## Serine/threonine-protein kinase BCK1/SLK1/SSP31 (BCK1) in Saccharomyces cerevisiae

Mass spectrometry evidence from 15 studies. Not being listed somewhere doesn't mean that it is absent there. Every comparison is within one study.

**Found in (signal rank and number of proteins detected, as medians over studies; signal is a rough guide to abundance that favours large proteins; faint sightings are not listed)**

* cultured cells	#2200 of 3600 (8 studies, middle half 2000 to 2500)

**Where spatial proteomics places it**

* cytosol	yeast cells

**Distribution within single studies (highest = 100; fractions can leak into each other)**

* fractions of cultured cells: ER membranes, Rtn1 immunoisolation 100, carbonate-washed membranes 58, crude membranes 56, whole 31

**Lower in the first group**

* wild-type Saccharomyces cerevisiae cells grown in SCD medium | tunicamycin (4 h) vs untreated | 2× (n=4)
* clarified lysate of Saccharomyces cerevisiae BY4742 cells from log-phase culture | desiccated and rehydrated soluble fraction vs total lysate | 1.6× (n=3)
* whole-cell homogenate of Saccharomyces cerevisiae (strain SSY122) cells grown in SCD medium | 8 mM DTT (2 h) vs untreated | quantified only in untreated (n=3)

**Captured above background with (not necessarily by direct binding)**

* pull-downs with DNA baits from soluble protein extracts of wild-type Saccharomyces cerevisiae cells | telomeric DNA bait vs control DNA bait pull-down | 24× (n=4)
* GFP-Trap pull-downs from baker's yeast cells | Pwp2-GFP pull-down vs GFP alone, both with b2-DHFR clogger induced | quantified only in Pwp2 clogger (n=4)
* streptavidin pull-downs from Saccharomyces cerevisiae cells overexpressing Pex3 under the TEF1 promoter, grown in YPAD with biotin | Pex3-TurboID pull-down vs control without TurboID, both with 100 µM biotin for 3 h | quantified only in Pex3-TurboID (n=3)

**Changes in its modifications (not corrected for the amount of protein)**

* S1058 phosphorylation (Q01389): Saccharomyces cerevisiae cells grown in SD medium | 8 days of starvation vs exponential growth, both untreated | 9.2× lower (n=3)
* S1058 phosphorylation (Q01389): Saccharomyces cerevisiae cells grown in SD medium | heat shock vs exponential growth, both untreated | 2.5× lower (n=3)
* S1058 phosphorylation (Q01389): Saccharomyces cerevisiae BY4741 cells | starvation vs exponential growth | 6.3× lower (n=2)
* S1061 phosphorylation (Q01389): Saccharomyces cerevisiae cells grown in synthetic dextrose complete medium | rapamycin for 1 h vs untreated, in npr1 deletion cells | 2.3× lower (n=3)
* S1061 phosphorylation (Q01389): Saccharomyces cerevisiae cells grown in SD medium | 8 days of starvation vs exponential growth, both untreated | 8× lower (n=3)
* S1061 phosphorylation (Q01389): Saccharomyces cerevisiae wild-type cells grown in synthetic dextrose complete medium | nitrogen starvation vs exponential growth, wild type | 1.5× lower (n=6)
* S1061 phosphorylation (Q01389): Saccharomyces cerevisiae BY4741 cells | starvation vs exponential growth | 10× lower (n=2)
* S1070 phosphorylation (Q01389): Saccharomyces cerevisiae wild-type cells grown in synthetic dextrose complete medium | nitrogen starvation vs exponential growth, wild type | 1.5× higher (n=6)
* S1128 phosphorylation (Q01389): Saccharomyces cerevisiae wild-type cells grown in synthetic dextrose complete medium | nitrogen starvation vs exponential growth, wild type | 3.9× lower (n=6)
* S129 phosphorylation (Q01389): Saccharomyces cerevisiae wild-type cells grown in synthetic dextrose complete medium | nitrogen starvation vs exponential growth, wild type | 2.4× lower (n=6)
* S1335 phosphorylation (Q01389): Saccharomyces cerevisiae wild-type cells grown in synthetic dextrose complete medium | nitrogen starvation vs exponential growth, wild type | 5.1× lower (n=6)
* S1472 phosphorylation (Q01389): Saccharomyces cerevisiae cells grown in synthetic dextrose complete medium | rim15 deletion vs wild type, both treated with rapamycin for 1 h | 2.8× lower (n=3)
* S19 and/or S22 phosphorylation (Q01389): Saccharomyces cerevisiae BY4741 cells | starvation vs exponential growth | 4.5× lower (n=2)
* S240 phosphorylation (Q01389): Saccharomyces cerevisiae wild-type cells grown in synthetic dextrose complete medium | nitrogen starvation vs exponential growth, wild type | 1.8× lower (n=6)
* S243 phosphorylation (Q01389): Saccharomyces cerevisiae wild-type cells grown in synthetic dextrose complete medium | nitrogen starvation vs exponential growth, wild type | 2× lower (n=6)
* S270 phosphorylation (Q01389): Saccharomyces cerevisiae wild-type cells grown in synthetic dextrose complete medium | nitrogen starvation vs exponential growth, wild type | 4.6× higher (n=6)
* S294 phosphorylation (Q01389): Saccharomyces cerevisiae cells grown in synthetic dextrose complete medium | rim15 deletion vs wild type, both treated with rapamycin for 1 h | 2.2× lower (n=3)
* S295 phosphorylation (Q01389): Saccharomyces cerevisiae wild-type cells grown in synthetic dextrose complete medium | nitrogen starvation vs exponential growth, wild type | 2× lower (n=6)
* S331 phosphorylation (Q01389): Saccharomyces cerevisiae wild-type cells grown in synthetic dextrose complete medium | nitrogen starvation vs exponential growth, wild type | 1.8× lower (n=6)
* S331 phosphorylation (Q01389): Saccharomyces cerevisiae BY4741 cells | starvation vs exponential growth | quantified only in Exponential (n=2)
* S342 phosphorylation (Q01389): Saccharomyces cerevisiae cells grown in synthetic dextrose complete medium | rapamycin for 1 h vs untreated, in npr1 deletion cells | 1.5× higher (n=3)
* S344 phosphorylation (Q01389): Saccharomyces cerevisiae wild-type cells grown in synthetic dextrose complete medium | nitrogen starvation vs exponential growth, wild type | 2.9× higher (n=6)
* S344 phosphorylation (Q01389): Saccharomyces cerevisiae BY4741 cells | starvation vs exponential growth | 4.7× lower (n=2)
* S348 phosphorylation (Q01389): Saccharomyces cerevisiae wild-type cells grown in synthetic dextrose complete medium | nitrogen starvation vs exponential growth, wild type | 2.1× lower (n=6)
* S348 phosphorylation (Q01389): Saccharomyces cerevisiae BY4741 cells | starvation vs exponential growth | 3.6× lower (n=2)
* S35 phosphorylation (Q01389): Saccharomyces cerevisiae wild-type cells grown in synthetic dextrose complete medium | nitrogen starvation vs exponential growth, wild type | 3× lower (n=6)
* S411 phosphorylation (Q01389): Saccharomyces cerevisiae BY4741 cells | starvation vs exponential growth | 12× lower (n=2)
* S417 phosphorylation (Q01389): Saccharomyces cerevisiae cells grown in synthetic dextrose complete medium | rapamycin for 1 h vs untreated, in npr1 deletion cells | 4.4× lower (n=3)
* S417 phosphorylation (Q01389): Saccharomyces cerevisiae wild-type cells grown in synthetic dextrose complete medium | nitrogen starvation vs exponential growth, wild type | 2.3× lower (n=6)
* S421 phosphorylation (Q01389): Saccharomyces cerevisiae cells grown in synthetic dextrose complete medium | rapamycin for 1 h vs untreated, in npr1 deletion cells | 2.3× lower (n=3)
* S435 phosphorylation (Q01389): Saccharomyces cerevisiae cells grown in synthetic dextrose complete medium | rapamycin for 1 h vs untreated, in npr1 deletion cells | 1.7× lower (n=3)
* S435 phosphorylation (Q01389): Saccharomyces cerevisiae BY4741 cells | starvation vs exponential growth | quantified only in Exponential (n=2)
* S491 phosphorylation (Q01389): Saccharomyces cerevisiae cells grown in SD medium | 8 days of starvation vs exponential growth, both untreated | 2.4× lower (n=3)
* S491 phosphorylation (Q01389): Saccharomyces cerevisiae BY4741 cells | starvation vs exponential growth | 1.8× higher (n=2)
* S496 phosphorylation (Q01389): Saccharomyces cerevisiae cells grown in synthetic dextrose complete medium | rim15 deletion vs wild type, both treated with rapamycin for 1 h | 2× higher (n=3)
* S505 phosphorylation (Q01389): Saccharomyces cerevisiae wild-type cells grown in synthetic dextrose complete medium | nitrogen starvation vs exponential growth, wild type | 1.7× higher (n=6)
* S509 phosphorylation (Q01389): Saccharomyces cerevisiae wild-type cells grown in synthetic dextrose complete medium | nitrogen starvation vs exponential growth, wild type | 1.9× lower (n=6)
* S734 phosphorylation (Q01389): Saccharomyces cerevisiae wild-type cells grown in synthetic dextrose complete medium | nitrogen starvation vs exponential growth, wild type | 1.7× higher (n=6)
* S772 phosphorylation (Q01389): Saccharomyces cerevisiae wild-type cells grown in synthetic dextrose complete medium | nitrogen starvation vs exponential growth, wild type | 2.9× lower (n=6)
* S795 phosphorylation (Q01389): Saccharomyces cerevisiae cells grown in SD medium | 8 days of starvation vs exponential growth, both untreated | quantified only in day 8 untreated (n=3)
* S795 phosphorylation (Q01389): Saccharomyces cerevisiae wild-type cells grown in synthetic dextrose complete medium | nitrogen starvation vs exponential growth, wild type | 2.5× lower (n=6)
* S855 phosphorylation (Q01389): Saccharomyces cerevisiae wild-type cells grown in synthetic dextrose complete medium | nitrogen starvation vs exponential growth, wild type | 1.9× higher (n=6)
* S900 phosphorylation (Q01389): Saccharomyces cerevisiae wild-type cells grown in synthetic dextrose complete medium | nitrogen starvation vs exponential growth, wild type | 2.2× lower (n=6)
* S904 phosphorylation (Q01389): Saccharomyces cerevisiae wild-type cells grown in synthetic dextrose complete medium | nitrogen starvation vs exponential growth, wild type | 4.9× lower (n=6)
* S906 phosphorylation (Q01389): Saccharomyces cerevisiae wild-type cells grown in synthetic dextrose complete medium | nitrogen starvation vs exponential growth, wild type | 5.8× lower (n=6)
* S918 phosphorylation (Q01389): Saccharomyces cerevisiae cells grown in synthetic dextrose complete medium | rapamycin for 1 h vs untreated, in npr1 deletion cells | 1.8× lower (n=3)
* S921 phosphorylation (Q01389): Saccharomyces cerevisiae wild-type cells grown in synthetic dextrose complete medium | nitrogen starvation vs exponential growth, wild type | 2× lower (n=6)
* T1338 phosphorylation (Q01389): Saccharomyces cerevisiae wild-type cells grown in synthetic dextrose complete medium | nitrogen starvation vs exponential growth, wild type | 2.3× lower (n=6)
* T500 phosphorylation (Q01389): Saccharomyces cerevisiae wild-type cells grown in synthetic dextrose complete medium | nitrogen starvation vs exponential growth, wild type | 4.6× lower (n=6)
* T707 phosphorylation (Q01389): Saccharomyces cerevisiae wild-type cells grown in synthetic dextrose complete medium | nitrogen starvation vs exponential growth, wild type | 2.7× lower (n=6)
* T746 phosphorylation (Q01389): Saccharomyces cerevisiae wild-type cells grown in synthetic dextrose complete medium | nitrogen starvation vs exponential growth, wild type | 1.5× lower (n=6)
* T765 phosphorylation (Q01389): Saccharomyces cerevisiae wild-type cells grown in synthetic dextrose complete medium | nitrogen starvation vs exponential growth, wild type | 2× lower (n=6)
* T815 phosphorylation (Q01389): Saccharomyces cerevisiae BY4741 cells | starvation vs exponential growth | 2.8× lower (n=2)